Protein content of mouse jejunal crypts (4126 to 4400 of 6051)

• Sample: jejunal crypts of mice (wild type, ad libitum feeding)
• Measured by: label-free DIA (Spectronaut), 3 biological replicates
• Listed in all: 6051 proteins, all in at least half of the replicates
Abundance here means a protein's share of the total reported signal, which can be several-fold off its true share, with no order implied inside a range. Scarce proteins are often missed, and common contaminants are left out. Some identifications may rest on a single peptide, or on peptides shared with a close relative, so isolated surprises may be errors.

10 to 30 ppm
• Aarsd1
• Abcc1
• Agpat5
• Ahsg
• Aldh1a1
• Alg9
• Amdhd2
• Amt
• Ankrd22
• Ankzf1
• Apc
• Apoh
• Arhgap5
• Arih1
• Bag5
• Bcar1
• Bcs1l
• Bet1l
• Bin3
• Birc6
• Brcc3
• Btd
• Btnl2
• Cactin
• Camk1d
• Casd1
• Ccdc183
• Ccdc43
• Cdc42se2
• Cdkn2aipnl
• Cds2
• Chek2
• Chst4
• Cideb
• Cit
• Clic5
• Clock
• Cobl
• Cog8
• Commd2
• Commd5
• Commd6
• Cops7a
• Cradd
• Csrp2
• Ctr9
• Cyb5r1
• Cyp2u1
• Dach2/Dach1
• Dclk1
• Dctn6
• Ddx10
• Ddx20
• Ddx31
• Ddx51
• Dhx36
• Dimt1
• Dnmt3a
• Dpp9
• Dpysl3
• Dtd2
• Echdc2
• Eefsec
• Efr3a
• Eif1
• Elf2
• Esrp2
• Exoc2
• Fam83f
• Fars2
• Fbxl8
• Fcf1
• Fhod1
• Fundc2
• Fxyd3
• Galnt10
• Gbp2
• Ggct
• Gk
• Gmfg
• Gnl3
• Gnpda1
• Gpam
• Gpatch1
• Grk2
• Grtp1
• Gsk3a
• Gstm5
• Gtf2f1
• Gys1
• H2bc14/H2bc9/H2bc18/…
• Hgfac
• Hgh1
• Higd1a
• Hs1bp3
• Ikbkg
• Il16
• Ints14
• Ints8
• Ints9
• Ipo9
• Isg20l2
• Itfg1
• Kcnq1
• Khdc4
• Kif4
• Kri1
• Lamtor2
• Laptm4a
• Lca5l
• Lemd3
• Llgl1
• Lmbrd2
• Lrrc23
• Ly75
• Lzic
• Man2b2
• Manba
• Map1s
• Me1
• Med16
• Mettl16
• Mgat4c
• Micall2
• Minpp1
• Mlph
• Mlst8
• Mme
• Mms19
• Mospd2
• Mrpl30
• Mtm1
• Mtmr9
• Mtpap
• Mtrf1l
• Myo19
• Myo7a
• Myof
• Naf1
• Ndufaf1
• Nfia
• Nfya
• Nhlrc3
• Nmt2
• Nop9
• Nos1ap
• Ntpcr
• Nudt16
• Nusap1
• Otud4
• P01636 (Ig kappa chain V-V region MOPC 149)
• P01648 (Ig kappa chain V-V region HP 91A3)
• P01680 (Ig kappa chain V-IV region S107B)
• P04940 (Ig kappa chain V-VI region NQ2-17.4.1)
• P04945 (Ig kappa chain V-VI region NQ2-6.1)
• Pard3
• Pcif1
• Pcm1
• Pdk1
• Pdk2
• Pex1
• Pex11b
• Pfkfb4
• Pgm5
• Phf8/Phf2
• Phip
• Pik3c3
• Pik3r4
• Pin1
• Pip4p1
• Polr1a
• Ppp1r21
• Ppp1r8
• Ppp2r1b
• Pptc7
• Prkaca
• Prkcb
• Prkci
• Prune1
• Psme4
• Ptpn23
• Pwp1
• Q8WUR0 (Protein C19orf12 homolog)
• Qrsl1
• Rab24
• Rab3ip
• Rabggtb
• Ranbp9
• Rangrf
• Rap1gap2
• Rbm26
• Rbm34
• Rbpj
• Rcbtb1
• Retnlb
• Rfc3
• Riox2
• Ror2
• Rpp38
• Rusf1
• Sap30bp
• Sbno1
• Sccpdh
• Scly
• Sestd1
• Sfswap
• Sh2d4a
• Shc1
• Shpk
• Sipa1l2
• Slc16a10
• Slc25a25
• Slc31a1
• Slc51a
• Slc9a3
• Smad2
• Smarcad1
• Smarcd1
• Smim24
• Smug1
• Snx18
• Sorbs1
• Spns1
• Srfbp1
• Ss18
• Ssr2
• Steep1
• Stk4
• Stx6
• Stxbp6
• Sugp1
• Sult1c2
• Suv39h1
• Syf2
• Sytl4
• Szrd1
• Tacc3
• Tada1
• Tbc1d4
• Ten1
• Thbs1
• Thoc7
• Tmem120a
• Tmem192
• Tmem222
• Tmem65
• Tmf1
• Tnks
• Tomm7
• Tpk1
• Tpmt
• Tprkb
• Trappc1
• Trappc9
• Trmt6
• Trmt61a
• Ttc27
• Tubal3
• Tubgcp2
• Txlna
• Tyms
• Ubl7
• Uck1
• Uqcc5
• Usp4
• Usp6nl
• Vps13c
• Vps26c
• Wwp2
• Xrn1
• Zbtb7b
• Zc3hc1
• Zfx
• Zmat2
• Znf148